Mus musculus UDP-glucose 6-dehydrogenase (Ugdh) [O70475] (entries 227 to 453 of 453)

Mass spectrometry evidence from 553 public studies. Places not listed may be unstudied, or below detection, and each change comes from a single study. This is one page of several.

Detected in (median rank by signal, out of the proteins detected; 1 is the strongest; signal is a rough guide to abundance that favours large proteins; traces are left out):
immortalized macrophages | no. 3000 of 4900 (1 study)
Ba/F3 cells | no. 3100 of 5300 (2 studies, 2400 to 3800)
left ventricle | no. 3000 of 4900 (2 studies, 2700 to 3300)
pancreas | no. 3700 of 7400 (2 studies, 3300 to 4100)
quadriceps muscle | no. 3000 of 4700 (2 studies, 2500 to 3400)
peritoneal exudate cells | no. 3000 of 4700 (1 study)
embryonic cerebral cortex | no. 3400 of 6200 (2 studies, 3100 to 3800)
J774A.1 cells | no. 3400 of 5900 (1 study)
T cells | no. 3700 of 6800 (2 studies, 3200 to 4200)
soleus muscle | no. 3100 of 4800 (5 studies, 1500 to 3300)
kidney glomerulus | no. 4300 of 8800 (1 study)
naive CD4+ T cells | no. 3100 of 4500 (1 study)
microglia | no. 4000 of 7400 (3 studies, 3400 to 4000)
peritoneal macrophages | no. 3800 of 6800 (1 study)
cortical neurons | no. 3500 of 5500 (6 studies, 1400 to 4200)
retina | no. 3600 of 5800 (1 study)
Hoxb8 progenitor cells | no. 3300 of 4800 (1 study)
BV-2 cells | no. 3800 of 6200 (3 studies, 3700 to 4200)
testis | no. 4800 of 9600 (2 studies, 4700 to 4900)
brain | no. 4200 of 7400 (6 studies, 1100 to 5900)
activated B cells | no. 4400 of 7800 (2 studies, 4200 to 4500)
hematopoietic progenitor cells | no. 4000 of 6600 (1 study)
mammary xenograft tumor (Homo sapiens with Mus musculus) | no. 4600 of 8100 (1 study)
striatum | no. 4700 of 8800 (1 study)
primary neurons | no. 4900 of 9200 (1 study)
cerebral cortex | no. 4800 of 7700 (2 studies, 3800 to 5800)

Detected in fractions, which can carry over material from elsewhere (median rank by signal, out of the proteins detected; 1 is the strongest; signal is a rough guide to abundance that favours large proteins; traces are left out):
C2C12 cells, cytoplasm | no. 130 of 6900 (1 study)
intestinal organoids, mitochondria | no. 93 of 2700 (1 study)
embryonic fibroblasts, cytoplasm | no. 94 of 2000 (1 study)
pancreatic cancer cells, culture medium | no. 140 of 2800 (1 study)
iKras PDAC cells, OOPS organic phase | no. 150 of 2600 (1 study)
liver, post-nuclear supernatant | no. 190 of 3800 (1 study)
hepatocytes, culture medium | no. 120 of 1400 (1 study)
mesothelial cells, cytosol | no. 210 of 4200 (1 study)
Melan-A cells, extracellular vesicles | no. 95 of 830 (1 study)
liver, cytoplasm | no. 320 of 6600 (1 study)
gonadal white adipocytes, culture medium | no. 350 of 6900 (1 study)
pancreatic ductal adenocarcinoma cells, integrin adhesion complexes | no. 93 of 420 (1 study)
hepatic stellate cells, cytosol | no. 260 of 3100 (1 study)
liver, membranes | no. 320 of 3500 (1 study)
primary myoblasts, cytoplasm | no. 340 of 3800 (1 study)
embryonic fibroblasts, membranes | no. 360 of 3700 (1 study)
8661 pancreatic cancer cells, culture medium | no. 320 of 2600 (1 study)
urinary bladder, integral membranes | no. 270 of 1800 (1 study)
67NR cells, extracellular vesicles | no. 150 of 510 (1 study)
bone marrow neutrophils, neutrophil extracellular traps (Mus musculus with SFTS virus) | no. 470 of 4200 (1 study)
liver, extracellular matrix | no. 390 of 2800 (1 study)
cultured cancer cell lines, extracellular vesicles | no. 300 of 1400 (1 study)
small intestine, extracellular vesicles | no. 240 of 900 (1 study)
iKras PDAC cells, RNA-bound proteins (OOPS interface) | no. 430 of 2200 (1 study)
primary hepatocytes, insoluble fraction | no. 460 of 2200 (1 study)
blood plasma, extracellular vesicles | no. 400 of 1500 (1 study)
liver, extracellular vesicles | no. 410 of 1400 (1 study)
astrocytes, culture medium | no. 650 of 3400 (1 study)
reprogrammed hepatocytes, culture medium | no. 460 of 1700 (1 study)
liver, mitochondria | no. 620 of 2700 (1 study)
bone marrow, cytoplasm | no. 1100 of 7300 (1 study)
small intestinal epithelial cells, cytosol | no. 930 of 4900 (1 study)
liver, nuclear extract | no. 1100 of 6500 (1 study)
9091 pancreatic cancer cells, culture medium | no. 740 of 2700 (1 study)
primary hepatocytes, culture medium | no. 830 of 2900 (1 study)
mesothelial cells, membranes | no. 1300 of 6000 (1 study)
C2C12 cells, nucleus | no. 1300 of 5800 (1 study)
bone marrow neutrophils, neutrophil extracellular traps | no. 1200 of 4600 (1 study)
bone marrow, membranes | no. 2300 of 8900 (1 study)

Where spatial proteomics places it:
cytoplasm | liver

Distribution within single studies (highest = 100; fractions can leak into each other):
right atrium 100, left atrium 66, right ventricle 28, left ventricle 18
liver 100, kidney 34, brain 6
blastocyst 100, 8-cell embryo 51, 4-cell embryo 46, morula 46, down to MII oocytes 34
cultured microglia 100, BV-2 cells 49, microglia 34
liver 100, kidney 48, brain 18
liver 100, large intestine 88, stomach 63, small intestine 47, down to brain 1
paw skin 100, sciatic nerve 40, dorsal root ganglion 28
fractions of neural stem cells: cytosol 100, whole 50, nucleus 17
fractions of 4T1 cells: small extracellular vesicles 100, large extracellular vesicles 86, 2800 g pellet 68, blebbisomes 29, down to motile vesicles 10

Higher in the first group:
trametinib plus nintedanib (3 days) vs untreated, in secreted proteins in concentrated culture supernatant of mouse 9091 pancreatic cancer cells: 1.8× (n=3)
angiotensin II infusion vs saline, in aorta segments of adult male Ldlr-/- mice: 1.9× (n=48)
high-fat diet vs regular chow diet, 6 months, in aorta of Ldlr-deficient mice: 2.5× (n=4)
anti-CD40 + IL-4 (40 h) vs naive, in B cells purified from lymph nodes of adult C57BL/6 mice: 1.5× (n=3)
anti-IgM (40 h) vs naive, in B cells purified from lymph nodes of adult C57BL/6 mice: 3.3× (n=3)
anti-IgM + anti-CD40 (40 h) vs naive, in B cells purified from lymph nodes of adult C57BL/6 mice: 4× (n=3)
anti-IgM + anti-CD40 + IL-4 (40 h) vs naive, in B cells purified from lymph nodes of adult C57BL/6 mice: 3.9× (n=3)
anti-IgM + IL-4 (40 h) vs naive, in B cells purified from lymph nodes of adult C57BL/6 mice: 4.5× (n=3)
blastocyst vs full-grown oocyte, in blastocysts from C57BL/6J female x PWK/PhJ male mice, cultured in vitro from 8-cell embryos vs full-grown oocytes of C57BL/6J female mice: 5.1× (n=2)
sorafenib vs DMSO, in C2C12 mouse myotubes: 1.9× (n=3)
PD184352 (2 uM) vs no inhibitor, both GP33-stimulated for 24 h, in CD8 T cells sorted from lymph nodes of P14 TCR-transgenic mice after in vitro peptide stimulation: 1.9× (n=3)
CD3/CD28 stimulation for 48 h vs not stimulated, Foxk1 knockout, in CD8+ T cells from wild-type mice: 2.2× (n=4)
neonatal vs normal-hearing adult, in cochleae of male BALB/c mice vs cochleae of adult male BALB/c mice: 9.8× (n=3)
C. rodentium-attached vs non-attached cells, wild-type infection at 6 dpi, in EpCAM+ colonic epithelial cells sorted from distal colon of C57BL/6 mice: 1.7× (n=3)
C. rodentium-attached vs non-attached cells, CRM12 infection at 6 dpi, in EpCAM+ colonic epithelial cells sorted from distal colon of C57BL/6 mice: 1.4× (n=3)
ZNG1 mutant vs wild type, both with Beng50, in cultured mouse cells with mutant ZNG1 vs cultured mouse cells with wild-type ZNG1: 2.1× (n=4)
Dmxl1 and Dmxl2 double knockout vs control sgRNA, in conditioned Opti-MEM medium (secretome) of doxycycline-induced Cas9 mouse embryonic fibroblasts: 1.7× (n=5)
48 h of epiblast-like cell induction vs untreated, in mouse embryonic stem cells (E14TG2a) differentiated towards epiblast-like cells: 1.7× (n=4)
2i + LIF medium vs serum + LIF medium, in chromatin purified by SPACE from 46C mouse embryonic stem cells: 4.5× (n=2)
hypoxia (2% O2, 7 days) vs normoxia (20% O2), in mouse E14 embryonic stem cells cultured without feeders: 1.7× (n=2)
epiblast-like cells (48 h differentiation) vs naive embryonic stem cells, both wild type, in epiblast-like cells differentiated for 48 h from mouse J1 embryonic stem cells vs naive mouse J1 embryonic stem cells cultured in 2i/LIF: 2.1× (n=3)
8 weeks high-fat diet vs 8 weeks regular chow, in epididymal visceral white adipose tissue of mice: 2.2× (n=5)
4 weeks high-fat diet then 4 weeks chow vs 8 weeks regular chow, in epididymal visceral white adipose tissue of mice: 2.6× (n=5)
50 nM rapamycin (40 h) vs DMSO in Ctu1 knockout cells, in mouse EPP2 pancreatic cancer cells with doxycycline-induced Cas9: 1.7× (n=5)
50 nM rapamycin (40 h) vs DMSO in Elp3 knockout cells, in mouse EPP2 pancreatic cancer cells with doxycycline-induced Cas9: 1.7× (n=5)
48 h vs 0 h, in mouse embryonic stem cell-derived gastruloids: 1.9× (n=3)
medium from Atg7 knockout adipocytes vs medium from wild type adipocytes, both on high-fat diet, in medium conditioned for 24 h by gonadal white adipose tissue adipocytes from high-fat-diet-fed mice: 3.2× (n=4)
heterozygous Chchd10 mutant knock-in vs wild type, in heart tissue of mice: 1.3× (n=4)
Tg-SwDI vs wild type, both placebo treated, in hippocampus of female mice: 1.5× (n=4)
day 4 neutrophils vs day 0 progenitors, control cells, in neutrophils differentiated from mouse Hoxb8 cells for 4 days vs mouse Hoxb8 cell-derived progenitors, before differentiation: 4.3× (n=3)
Pam3CSK4 priming then transfected Kdo2-lipid A vs untreated, in immortalized bone-marrow-derived macrophages from mice: 1.6× (n=3)
differentiated enterocyte-like state (Wnt inhibition with IWP-2) vs crypt-like state (Wnt stimulation with CHIR99021), in mini-gut organoids grown from mouse Lgr5+ intestinal stem cells in Matrigel: 3.5× (n=3)
differentiated (Wnt inhibition, IWP-2) vs crypt-like (Wnt stimulation, CHIR99021), in mini-gut organoids grown in Matrigel from mouse Lgr5+ intestinal stem cells: 3.5× (n=3)
4-OHT-induced Cdk8 deletion (Cdk8/19 knockout) vs ethanol vehicle, in small intestinal organoids from VillinCreER T2 Cdk8 flox/flox Cdk19 knockout mice: 1.5× (n=3)
4 weeks vs 1 week of age, in kidney of C57BL/6J mice: 2.6× (n=10)
Slc6a6 (TauT) knockout vs wild type, in Lin-negative leukemia stem cells sorted from spleens of leukemic mice: 1.9× (n=5)
hepatocyte-specific HyD-LIR-Venus expression (Alb-Cre) vs HyD-LIR flox/flox control without Cre, in livers of 5-week-old HyD-LIR flox/flox mice: 4.5×
CGI-58 ASO vs control ASO, both on CDAHFD, in liver of mice fed a choline-deficient, L-amino acid-defined, high-fat diet: 2× (n=6)
NRF1 knockout vs control, in liver of adult C57BL/6 mice: 2.4× (n=12)
4 weeks vs 1 week of age, in liver of C57BL/6J mice: 8.7× (n=10)
hepatocyte Tsc1 knockout with RagA GTP vs wild type, in livers of adult female mice after 24 h fasting: 2.5× (n=4)
liver-specific Lonp1 knockout vs wild type, in liver of mice: 2× (n=3)
hepatocyte-specific Atg7 knockout vs control, in cytoplasmic fraction of livers from 3-month-old C57BL/6 mice: 8.1×
hepatocyte Atg7 knockout with p62 S351A vs control, in cytoplasmic fraction of livers from 3-month-old C57BL/6 mice: 4.6×
hepatocyte Atg7 knockout with p62 T352A vs control, in cytoplasmic fraction of livers from 3-month-old C57BL/6 mice: 2.2×
with gut microbiota vs germ-free, both fed high oleic safflower oil diet, in liver of mice: 1.5× (n=5)
R3327-5'A cell injection (lung metastases) vs PBS injection, in tumor interstitial fluid from lungs of adult mice: 4.6× (n=5)
tirapazamine-resistant subline (kept in 5 µM tirapazamine) vs parental line, in mouse MH22a hepatoma cells: 2.3× (n=3)
EVs from cytokine-treated cells vs EVs from untreated cells, in small extracellular vesicles secreted by mouse MIN6 beta cells: 17× (n=3)
anoxia vs normoxia, both in stiff collagen matrix, in NIH 3T3 mouse fibroblasts embedded in 3D collagen type I matrices: 1.6× (n=3)
cerulein-induced acute pancreatitis vs sham, in pancreas of mice: 3.1× (n=6)
24 h 2D culture of primary hepatocytes vs whole liver, in primary hepatocytes isolated from liver of adult male C57BL/6NTac mice and 2D-cultured vs liver of adult male C57BL/6NTac mice: 3.3× (n=8)
Pkp2 conditional knockout vs control, in right ventricle of mice: 1.5× (n=5)
high-fat diet, L-NAME and chronic hypoxia vs standard chow diet, in right ventricle of adult mice: 1.9× (n=4)
chronic hypoxia vs standard chow diet (normoxia), in right ventricle of adult mice: 1.8× (n=4)
dietary restriction vs ad libitum feeding, in small intestinal crypts of young mice: 1.6× (n=4)
smooth muscle-specific LRP1 knockout vs wild type, in superior mesenteric artery of 14-week-old mice: 1.6× (n=4)
HDAC1 knockout vs wild type, under pathogenic Th2 polarisation, in in vitro polarised CD4+ T cells from spleen and lymph nodes of mice: 1.7× (n=3)

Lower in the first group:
low-quality vs standard-quality feeder layer, medium at 6 h, in conditioned medium of lethally irradiated mouse 3T3-J2 fibroblast feeder cells: 3.3× (n=3)
low-quality vs standard-quality feeder layer, medium at 16 h, in conditioned medium of lethally irradiated mouse 3T3-J2 fibroblast feeder cells: 2.3× (n=3)
rapamycin vs no rapamycin, both with anti-IgM + anti-CD40 + IL-4, in primary B cells from mouse lymph nodes, activated in culture: 1.8× (n=3)
activated vs naive, in primary B cells from mouse lymph nodes: 1.6× (n=3)
TLR9 ligand added vs none, in wild-type B cells stimulated with anti-IgM and anti-CD40, in splenic CD23+ B cells from mice, purified and stimulated in vitro: 1.4× (n=4)
TLR9 ligand added vs none, in Rock1 knockout B cells stimulated with anti-IgM and anti-CD40, in splenic CD23+ B cells from mice, purified and stimulated in vitro: 1.4× (n=4)
anti-CD40 (40 h) vs naive, in B cells purified from lymph nodes of adult C57BL/6 mice: 1.5× (n=3)
mTOR inhibitor (5 days) vs normal E4.5, in single pre-implantation mouse embryos: 1.8× (n=4)
4 weeks vs 1 week of age, in brain of C57BL/6J mice: 3× (n=9)
DSS colitis vs untreated, in FFPE colon tissue of mice: 2.4× (n=3)
epithelial Dhps deletion vs floxed control, both infected with Citrobacter rodentium, in isolated colonic epithelial cells of mice: 2.2× (n=3)
wild-type C. rodentium-attached cells (6 dpi) vs uninfected, in EpCAM+ colonic epithelial cells sorted from distal colon of C57BL/6 mice: 3.3× (n=3)
CRM12 C. rodentium-attached cells (6 dpi) vs uninfected, in EpCAM+ colonic epithelial cells sorted from distal colon of C57BL/6 mice: 3.3× (n=3)
Usp30 knockout vs wild type, both restimulated with anti-CD3 for 4.5 h plus cycloheximide, in in vitro activated cytotoxic T lymphocytes from mouse, maintained in IL-2: 2× (n=4)
treated vs untreated, in distal colon of mice: 1.6× (n=8)
oxaliplatin (50 uM, 48 h) vs vehicle, in cultured dorsal root ganglion explants of adult wild-type mice: 2.3× (n=4)
oxaliplatin (25 uM, 48 h) vs vehicle, in cultured dorsal root ganglion explants of adult wild-type mice: 2× (n=4)
day 3 vs day 0 of reprogramming, wild-type, in mouse embryonic fibroblasts and early iPSC colonies during reprogramming with Yamanaka factors: 2.1× (n=3)
serum/LIF steady state vs 2iL ground state, in mouse E14Tg2a embryonic stem cells: 2.2× (n=3)
epiblast-like stem cells (72 h) vs 2iL ground state, in mouse E14Tg2a embryonic stem cells: 1.6× (n=3)
2iL to serum/LIF for 1 day vs 2iL, in mouse E14Tg2a embryonic stem cells: 2× (n=3)
2iL to serum/LIF for 3 days vs 2iL, in mouse E14Tg2a embryonic stem cells: 2.1× (n=3); this study has 2 more such comparisons
TGFB1 vs untreated, in wild-type hepatocytes, in conditioned medium (secretome) of cultured wild-type mouse hepatocytes: 2.2× (n=4)
TGFB1 vs untreated, in c-Rel knockout hepatocytes, in conditioned medium (secretome) of cultured c-Rel knockout mouse hepatocytes: 1.6× (n=4)
high-fat diet-induced obesity vs chow-fed control, in inguinal white adipose tissue of adult male C57BL/6J mice: 2× (n=5)
Stard7 intestinal epithelial knockout vs Stard7 floxed control, in Apc+/Min mice, in intestinal crypts from 100-day-old Apc+/Min mice: 1.8× (n=5)
wild-type Citrobacter rodentium infection vs uninfected, in intestinal epithelial cells isolated from the colon of mice: 2.1× (n=2)
Nrf2 knockout vs wild type, in mitochondria-enriched fractions from early-passage intestinal organoids of C57BL/6 mice: 4.2× (n=3)
Coxiella burnetii infection vs uninfected, in extracellular vesicles from J774 mouse macrophage cultures: 1.5×
unilateral ureteral obstruction vs sham operation, in kidney of adult mice: 2.1× (n=5)
DEN-induced tumor vs saline-treated liver, in mitochondria isolated from liver of adult C3H/HeJ mice: 3.1× (n=8)
DEN-induced tumor vs nontumor tissue of DEN-treated mice, in mitochondria isolated from liver of adult C3H/HeJ mice: 3.3× (n=9)
Apc/Smad4 intestinal cancer cachexia vs wild-type littermates, females, in liver of C57BL/6N-background mice: 1.4× (n=2)
Apc/Smad4 intestinal cancer cachexia vs wild-type littermates, males, in liver of C57BL/6N-background mice: 1.7× (n=2)
SEKI melanoma xenograft cachexia vs tumour-free controls, females, in liver of BALB/c nude mice: 1.4× (n=2)
SEKI melanoma xenograft cachexia vs tumour-free controls, males, in liver of BALB/c nude mice: 1.6× (n=2)
NRF2 knockout vs control, in liver of adult C57BL/6 mice: 3.6× (n=9)
HPRT1 DsiRNA lipid nanoparticles vs no lipid nanoparticles, wild type, in liver of mice: 1.8× (n=3)
HPRT1 DsiRNA lipid nanoparticles vs no lipid nanoparticles, LDLR knockout, in liver of mice: 1.6× (n=3)
high-fat diet vs normal chow diet, in liver of adult male C57BL/6J mice: 1.9× (n=2)
high-fat diet vs regular chow diet, 6 months, in liver of Ldlr-deficient mice: 1.5× (n=6)
p62 S351A knock-in vs p62 wild type, both with hepatocyte Atg7 knockout, in cytoplasmic fraction of livers from 3-month-old C57BL/6 mice: 1.9×
p62 T352A knock-in vs p62 wild type, both with hepatocyte Atg7 knockout, in cytoplasmic fraction of livers from 3-month-old C57BL/6 mice: 3.7×
450 mOsm/l medium vs 350 mOsm/l control, both at 37 °C, in quiescent primary lung fibroblasts from mice, grown to confluence in culture: 1.4× (n=2)
Ndufs4 knockout vs non-targeting control, in allograft tumors of mouse melanoma cells grown in C57BL/6 mice: 1.6× (n=4)
4F mini-oocytes (day 21) vs in vivo fully grown oocytes, in oocyte-like cells (mini-oocytes) induced in culture from mouse embryonic stem cells vs fully grown oocytes collected from ovaries of mice: 5.2× (n=3)
valinomycin vs vehicle, in mouse NIH-3T3 fibroblasts: 2.3× (n=3)
treated vs untreated, in proximal colon of mice: 2.2× (n=8)
pathogenic Th2 (TSLP + anti-GITR) vs classical Th2 polarisation, in HDAC1 knockout cells, in in vitro polarised CD4+ T cells from spleen and lymph nodes of mice: 1.3× (n=4)

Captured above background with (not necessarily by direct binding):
HDAC1-FLAG pull-down vs control pull-down, in anti-FLAG pull-downs from mouse embryonic fibroblasts: 4× (n=4)

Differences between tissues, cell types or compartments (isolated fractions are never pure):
MoVes vs small EVs, in extracellular vesicles from mouse 4T1 breast cancer cells: 8.5× lower (n=3)
MoVes vs large EVs, in extracellular vesicles from mouse 4T1 breast cancer cells: 9.6× lower (n=3)
secretory progenitors and deep crypt secretory cells vs stem cells, in Mus musculus: 3× lower (n=3)
cTECs vs mTECs, in Mus musculus: 1.3× higher (n=3)
distal vs proximal colon epithelium, in Mus musculus: 3.8× lower (n=4)
dorsal spinal cord vs dorsal root ganglia, in Mus musculus: quantified only in DRG (n=6)
BFP-positive vs reporter-negative cells, in FACS-sorted cells from mouse embryonic stem cell-derived gastruloids: 2.4× higher (n=3)
RFP-positive vs reporter-negative cells, in FACS-sorted cells from mouse embryonic stem cell-derived gastruloids: 1.6× higher (n=3)
kidney vs liver, in Mus musculus ribosomes: quantified only in Liver (n=4)
kidney vs brain, in Mus musculus: 5.3× higher (n=2)
kidney vs brain, in Mus musculus: 2.6× higher (n=2)
kidney vs liver, ZT4, in Mus musculus nuclear extract: 2.9× lower (n=3)
kidney vs liver, ZT10, in Mus musculus nuclear extract: 3.1× lower (n=3)
left atrium vs left ventricle, in heart tissue of mice: 3.6× higher (n=3)
Lgr5-high cells vs Lgr5-low cells, in Mus musculus: 2.5× lower (n=12)
liver vs brain, in Mus musculus: 16× higher (n=2)
pericentric heterochromatin vs whole nuclei, liver, in Mus musculus liver: quantified only in liver nuclei (n=3)
liver vs brain, in Mus musculus: 5.4× higher (n=2)
lung vs liver, in Mus musculus membranes: 18× lower (n=3)
lung vs liver, ZT7, in Mus musculus nuclear extract: 3.1× lower (n=3)
lung vs liver, ZT10, in Mus musculus nuclear extract: 17× lower (n=3)
nucleus vs whole cell input, in mouse neural stem cells: 2.9× lower (n=4)
nucleus vs cytosol, in mouse neural stem cells: 6× lower (n=4)
pDC vs cDC2, in Mus musculus: 1.6× lower (n=4)
right atrium vs right ventricle, in heart tissue of mice: 3.6× higher (n=3)
tendon vs central muscle, in soleus muscle of mice, dissected into parts: 5.5× higher (n=4)
tendon vs muscle-tendon junction, in soleus muscle of mice, dissected into parts: 9.8× higher (n=4)

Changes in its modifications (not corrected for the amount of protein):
T474 phosphorylation (O70475): BCNU and auranofin (2 h) vs untreated, both without insulin, in 3T3-L1 adipocytes differentiated in culture from fibroblasts: 3.9× higher (n=4)
T474 phosphorylation (O70475): BCNU and auranofin (2 h) vs untreated, both stimulated with insulin, in 3T3-L1 adipocytes differentiated in culture from fibroblasts: 2.6× higher (n=4)
T474 phosphorylation (O70475): insulin stimulation vs no insulin, both untreated, in 3T3-L1 adipocytes differentiated in culture from fibroblasts: 2.1× higher (n=4)
T474 phosphorylation (O70475): LY2090314 (100 nM, 20 min) vs DMSO, in mouse 3T3-L1 adipocytes differentiated in culture: 2.1× higher (n=4)
T474 phosphorylation (O70475): insulin (100 nM, 10 min) vs no insulin, in dexamethasone-treated cells, in mouse 3T3-L1 adipocytes differentiated in culture: 2.7× higher (n=4)
T474 phosphorylation (O70475): insulin (100 nM, 10 min) vs no insulin, in MPQ-treated cells, in mouse 3T3-L1 adipocytes differentiated in culture: 2.4× higher (n=4)
T474 phosphorylation (O70475): HBSS starvation (1 h) vs fed DMEM, in ULK1-re-expressing cells, in ULK1/ULK2 double knockout mouse embryonic fibroblasts: 2.5× lower (n=5)
T474 phosphorylation (O70475): 4OHT induction of cRAF-ErT2 (2 h) vs non-induced, both with DMSO, in Erk1-knockout, Erk2-null mouse embryonic stem cells expressing analogue-sensitive Erk2 Q103A and inducible cRAF-ErT2: 3.2× higher (n=3)
T474 phosphorylation (O70475): 1-NM-PP1 vs DMSO pretreatment, both with 4OHT induction, in Erk1-knockout, Erk2-null mouse embryonic stem cells expressing analogue-sensitive Erk2 Q103A and inducible cRAF-ErT2: 3.1× lower (n=3)
T474 phosphorylation (O70475): 11,12-EET vs DMSO vehicle, 5 min, in mouse Hepa 1-6 hepatoma cells: 1.9× higher (n=4)
T474 phosphorylation (O70475): 32 °C vs 37 °C, both in 350 mOsm/l medium, in quiescent primary lung fibroblasts from mice, grown to confluence in culture: 1.5× lower (n=2)
T474 phosphorylation (O70475): Fgfr2 lacking exon 18 overexpression vs GFP, in mouse NMuMG mammary epithelial cells stably expressing the indicated construct: 1.9× lower (n=4)
T474 phosphorylation (O70475): Fgfr2 lacking exon 18 fused to Bicc1 vs full-length Fgfr2 fused to Bicc1, in mouse NMuMG mammary epithelial cells stably expressing the indicated construct: 1.6× lower (n=3)
Y108 phosphotyrosine (O70475): Fgfr2 lacking exon 18 vs full-length Fgfr2, in mouse NMuMG mammary epithelial cells stably expressing the indicated construct: 4.6× lower (n=3)
Y352 phosphotyrosine (O70475): Fgfr2 lacking exon 18 vs full-length Fgfr2, in mouse NMuMG mammary epithelial cells stably expressing the indicated construct: 2.7× lower (n=3)
Y473 phosphorylation (O70475): insulin (100 nM, 10 min) vs no insulin, in dexamethasone-treated cells, in mouse 3T3-L1 adipocytes differentiated in culture: 3.1× higher (n=4)
Y473 phosphorylation (O70475): insulin (100 nM, 10 min) vs no insulin, in MPQ-treated cells, in mouse 3T3-L1 adipocytes differentiated in culture: 1.8× higher (n=4)